## DMXL2, DmX-like protein 2 in Homo sapiens (entries 1 to 184 of 369)

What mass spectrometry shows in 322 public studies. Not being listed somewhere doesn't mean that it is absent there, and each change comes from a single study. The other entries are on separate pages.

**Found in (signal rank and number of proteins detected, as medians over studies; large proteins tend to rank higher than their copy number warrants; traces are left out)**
iPSC-derived cortical neurons [rank 110 of 4600 (1 study)]
entorhinal cortex [rank 240 of 4800 (1 study)]
CA1 region of hippocampus [rank 310 of 5300 (1 study)]
perirhinal cortex [rank 310 of 4900 (1 study)]
premotor cortex [rank 310 of 3700 (1 study)]
prefrontal cortex [rank 450 of 5000 (2 studies, 160 to 740)]
pleura [rank 520 of 5500 (1 study)]
hippocampus [rank 500 of 4100 (4 studies, 310 to 970)]
temporal cortex [rank 620 of 4800 (2 studies, 590 to 660)]
cerebral cortex [rank 690 of 5500 (5 studies, 300 to 1300)]
D283 Med cells [rank 980 of 9600 (1 study)]
iPSC-derived neuronal cells [rank 910 of 7600 (1 study)]
meninges [rank 540 of 2400 (1 study)]
iPSC-derived neural cells [rank 1000 of 8300 (1 study)]
temporal lobe [rank 760 of 3800 (1 study)]
substantia nigra [rank 870 of 4800 (3 studies, 620 to 1300)]
parietal cortex [rank 770 of 3700 (1 study)]
occipital cortex [rank 790 of 3800 (1 study)]
MM6 cells [rank 1100 of 5900 (1 study)]
dorsolateral prefrontal cortex [rank 730 of 2800 (1 study)]
brain [rank 920 of 4500 (4 studies, 720 to 1800)]
TT cells [rank 1300 of 8100 (1 study)]
middle temporal gyrus [rank 870 of 3200 (1 study)]
macrophages [rank 930 of 3600 (2 studies, 580 to 1300)]
high-grade glioma [rank 1100 of 4600 (1 study)]
motor cortex [rank 890 of 3000 (1 study)]
sensorimotor cortex [rank 950 of 3200 (1 study)]
white matter [rank 1200 of 5200 (2 studies, 140 to 2300)]
cortical organoids [rank 1200 of 4900 (3 studies, 630 to 1300)]
frontal cortex [rank 1100 of 3900 (4 studies, 86 to 1400)]
amygdala [rank 760 of 1700 (1 study)]
cerebellum [rank 1200 of 3700 (5 studies, 220 to 1700)]
KBM-7 cells [rank 1700 of 7500 (1 study)]
induced neurons [rank 1500 of 5900 (5 studies, 880 to 3000)]
medulloblastoma tumor [rank 1900 of 8300 (1 study)]
K029A cells [rank 1800 of 6600 (1 study)]
COR-L24 cells [rank 2100 of 8500 (1 study)]
hippocampal graft (Homo sapiens with Mus musculus) [rank 2000 of 7600 (1 study)]
monocyte-derived macrophages [rank 1700 of 5700 (5 studies, 930 to 2800)]
iPSC-derived retinal pigment epithelium [rank 2100 of 7600 (1 study)]
Mono-Mac-6 cells [rank 1800 of 6000 (1 study)]
pheochromocytoma cells [rank 1500 of 3600 (1 study)]
OCI cells [rank 1300 of 2900 (1 study)]
ML-2 cells [rank 1900 of 5800 (1 study)]
dentate gyrus [rank 1800 of 4900 (1 study)]
A549 cells (Homo sapiens with Simian adenovirus Y25 with Severe acute respiratory syndrome coronavirus 2) [rank 2000 of 6400 (1 study)]
olfactory bulb [rank 1400 of 3000 (2 studies, 1100 to 1700)]
brainstem [rank 1700 of 4000 (1 study)]
pancreatic neuroendocrine neoplasm [rank 2200 of 7000 (1 study)]
cerebellar cortex [rank 1000 of 1500 (1 study)]
medulloblastoma [rank 2400 of 7700 (2 studies, 1900 to 2900)]
lymphoma cell lines [rank 2600 of 9100 (1 study)]
NALM-6 cells [rank 2500 of 8100 (1 study)]
bronchoalveolar lavage fluid [rank 1900 of 4600 (1 study)]
MEL202 R625G-DEG cells [rank 2600 of 7900 (1 study)]
renal proximal tubular epithelial cells [rank 2500 of 7500 (1 study)]
MRC-5 cells [rank 2200 of 5900 (1 study)]
retinal pigment epithelium [rank 2500 of 7100 (1 study)]
renal proximal tubular epithelial cells (Homo sapiens with BK polyomavirus) [rank 2500 of 7500 (1 study)]
MRC-5 cells (Homo sapiens with Simian adenovirus Y25 with Severe acute respiratory syndrome coronavirus 2) [rank 2300 of 5900 (1 study)]
U937 cells [rank 2400 of 5800 (5 studies, 1000 to 3000)]
CD34+ hematopoietic stem/progenitor cells [rank 2600 of 7000 (1 study)]
iPSC-derived macrophages [rank 2300 of 5300 (3 studies, 2300 to 2400)]
iPSC-derived neurons [rank 2700 of 6900 (5 studies, 1800 to 3300)]
K562 cells [rank 2800 of 7300 (5 studies, 1800 to 4600)]
Mast97 cells [rank 3000 of 8700 (1 study)]
urothelial cells [rank 2800 of 7500 (1 study)]
urothelial cells (Homo sapiens with BK polyomavirus) [rank 2800 of 7500 (1 study)]
MNT-1 cells [rank 2500 of 5800 (2 studies, 2400 to 2600)]
monocytes (Homo sapiens with Zika virus) [rank 1800 of 2800 (1 study)]
HaCaT cells (Homo sapiens with Human alphaherpesvirus 1) [rank 2700 of 6600 (1 study)]
HaCaT cells [rank 2700 of 6600 (1 study)]
kidney tubular epithelial cells [rank 3200 of 9200 (1 study)]
KCNR cells [rank 3200 of 8700 (1 study)]
MAST109 cells [rank 3200 of 8700 (1 study)]
PL-21 cells [rank 2600 of 5700 (1 study)]
colon organoids [rank 2000 of 3300 (1 study)]
paraganglioma [rank 2100 of 3500 (1 study)]
GSC456 glioblastoma stem cells [rank 3000 of 7000 (1 study)]
A549 cells (Homo sapiens with Influenza A virus) [rank 3300 of 8800 (2 studies, 2100 to 4600)]
OCI-AML3 cells [rank 2600 of 5200 (2 studies, 2300 to 2900)]
monocytes [rank 1900 of 2800 (1 study)]
THP-1 macrophages (Homo sapiens with Vaccinia virus) [rank 3100 of 7200 (1 study)]
low-grade serous ovarian cancer cells [rank 2100 of 3400 (1 study)]
PLB-985 cells [rank 2800 of 5900 (1 study)]
U251 cells [rank 2700 of 5400 (1 study)]
low-density neutrophils [rank 2100 of 3200 (1 study)]
Purkinje cells [rank 2100 of 3400 (1 study)]
circulating osteoprogenitor cells [rank 2000 of 2900 (1 study)]
mesenchymal stem cells [rank 3100 of 6900 (2 studies, 1900 to 4300)]
HT-29 cells [rank 3600 of 9400 (2 studies, 1600 to 5700)]
midbrain organoids [rank 2500 of 4400 (2 studies, 1600 to 3400)]
cerebral organoids [rank 3100 of 6800 (5 studies, 1700 to 4000)]
U1 cells (Homo sapiens with Human immunodeficiency virus 1) [rank 3000 of 6400 (1 study)]
pancreatic islets [rank 3200 of 6900 (1 study)]
placenta barrier model [rank 3200 of 7000 (1 study)]
Jurkat cells [rank 3200 of 6800 (7 studies, 850 to 6000)]
monocyte-derived mature dendritic cells (Homo sapiens with Human alphaherpesvirus 1) [rank 2400 of 3900 (1 study)]
H460 cells [rank 3100 of 6500 (1 study)]
SH-SY5Y cells [rank 3300 of 7500 (9 studies, middle half 2800 to 4800)]
Merkel cell carcinoma xenograft tumor (Homo sapiens with Mus musculus) [rank 4000 of 11000 (1 study)]
peripheral blood mononuclear cells [rank 3000 of 5900 (1 study)]
iPSC-derived microglia [rank 3200 of 6500 (3 studies, 1200 to 4700)]
metastatic pancreatic ductal adenocarcinoma tumor [rank 3300 of 7000 (1 study)]
iPSC-derived dopaminergic neurons [rank 3800 of 8800 (1 study)]
brain organoids (Homo sapiens with Oropouche virus) [rank 3000 of 5200 (1 study)]
THP-1 macrophages [rank 3100 of 5600 (3 studies, 2700 to 3500)]
SET-2 cells [rank 3200 of 5900 (1 study)]
KM12 cells [rank 2800 of 4300 (1 study)]
intermediate monocytes [rank 2700 of 4100 (1 study)]
NB1 cells [rank 3900 of 8300 (2 studies, 2900 to 4900)]
NB4 cells [rank 3300 of 6000 (1 study)]
microglia [rank 3700 of 7200 (1 study)]
glioblastoma [rank 4000 of 8300 (2 studies, 3200 to 4800)]
synovial membrane [rank 3600 of 7000 (1 study)]
OVCAR-8 cells [rank 3400 of 6000 (1 study)]
pancreatic tumor [rank 3900 of 7600 (1 study)]
MCF7 and T47D cells [rank 3800 of 7400 (1 study)]
A2780 cells [rank 3900 of 7600 (2 studies, 3100 to 4700)]
EBC-1 cells [rank 3800 of 7100 (1 study)]
SaOS-2 cells [rank 3800 of 7000 (1 study)]
BE(2)-C cells [rank 3900 of 7400 (1 study)]
peripheral blood leukemia cells [rank 3500 of 5700 (2 studies, 3300 to 3600)]
head and neck squamous cell carcinoma tumor [rank 4400 of 9200 (1 study)]
articular chondrocytes [rank 4000 of 7200 (1 study)]
cancer cell lines [rank 4000 of 7300 (1 study)]
NCI-H929 cells [rank 4300 of 8500 (1 study)]
HEK293 Flp-In cells [rank 4300 of 8400 (1 study)]
AML cells [rank 3500 of 5700 (2 studies, 3000 to 4100)]
HEK293 cells [rank 4200 of 8200 (10 studies, middle half 3500 to 5200)]
testis [rank 3600 of 5700 (1 study)]
lung [rank 4700 of 9800 (2 studies, 4200 to 5200)]
EOL-1 cells [rank 3600 of 5900 (1 study)]
MOLT-4 cells [rank 3700 of 6100 (1 study)]
WM239A cells [rank 4100 of 7200 (1 study)]
HepG2 cells [rank 4400 of 8200 (4 studies, 2700 to 6500)]
1BR3-hTERT cells [rank 4200 of 7400 (1 study)]
SK-MEL-28 cells [rank 5000 of 11000 (1 study)]
MCF-7 cells [rank 4200 of 7500 (10 studies, middle half 3500 to 4700)]
A549 cells [rank 4100 of 6900 (9 studies, middle half 3500 to 4400)]
A549-hACE2 cells [rank 4000 of 6700 (1 study)]
22Rv1 cells [rank 3900 of 6300 (2 studies, 3200 to 4600)]
lentoid bodies [rank 4600 of 8700 (1 study)]
SCaBER cells [rank 3700 of 5400 (1 study)]
A549-ACE2 cells [rank 4000 of 6300 (1 study)]
peripheral blood AML blasts [rank 3700 of 5500 (1 study)]
A549-hACE2 cells (Homo sapiens with Severe acute respiratory syndrome coronavirus 2) [rank 4100 of 6700 (1 study)]
LNCaP cells [rank 4800 of 8800 (1 study)]
NCI-H660 cells [rank 4900 of 9500 (1 study)]
HUVEC-CS cells [rank 3900 of 5900 (1 study)]
neurons [rank 3900 of 5800 (1 study)]
embryonic stem cells [rank 4900 of 9300 (2 studies, 4000 to 5900)]
A549-ACE2 cells (Homo sapiens with Severe acute respiratory syndrome coronavirus 2) [rank 4100 of 6300 (1 study)]
HT-1080 cells [rank 4700 of 8200 (1 study)]
SK-N-BE(2) cells [rank 4500 of 7600 (1 study)]
induced pluripotent stem cells [rank 4600 of 8000 (6 studies, 420 to 5700)]
HAP1 cells [rank 4800 of 8600 (3 studies, 4500 to 5900)]
valve interstitial cells [rank 4600 of 7600 (1 study)]
iPSC-derived midbrain progenitor cells [rank 4300 of 6700 (1 study)]
hTERT RPE-1 cells [rank 4600 of 7800 (2 studies)]
cholangiocytes [rank 4600 of 7500 (1 study)]
melanoma [rank 4500 of 7400 (2 studies, 4300 to 4800)]
BT-549 cells [rank 4500 of 7200 (2 studies, 4100 to 4900)]
cultured adipocytes [rank 4100 of 6000 (1 study)]
GAMG cells [rank 4600 of 7400 (1 study)]
Ewing sarcoma cells [rank 4500 of 7300 (1 study)]
LS1034 cells [rank 4700 of 7900 (1 study)]
MFM223 and MDA-MB-231 cells [rank 4400 of 6900 (1 study)]
T47D cells [rank 4500 of 6900 (1 study)]
mesangial cells [rank 4500 of 6800 (1 study)]
DAOY cells [rank 4500 of 7000 (1 study)]
MV4-11 cells [rank 4900 of 8100 (2 studies, 4600 to 5100)]
gastric cancer cell lines [rank 4700 of 7500 (1 study)]
Ishikawa cells [rank 4500 of 6800 (1 study)]
hESC-derived organoids [rank 4600 of 7200 (1 study)]
Huh7 cells [rank 5500 of 10000 (2 studies, 4800 to 6300)]
THP-1 cells [rank 4300 of 6100 (3 studies, 2600 to 4600)]
MDA-MB-231 cells [rank 5000 of 8200 (4 studies, 3400 to 5900)]
PC-3 cells [rank 5000 of 8300 (2 studies, 4800 to 5200)]
neural stem cells [rank 5000 of 8400 (2 studies, 4200 to 5900)]
A375 cells [rank 4500 of 6800 (3 studies, 4000 to 5200)]
T-REx-293 cells [rank 5200 of 8900 (1 study)]
HEK293T cells [rank 4900 of 7800 (9 studies, middle half 4200 to 5100)]
HMC3 cells [rank 5100 of 8200 (1 study)]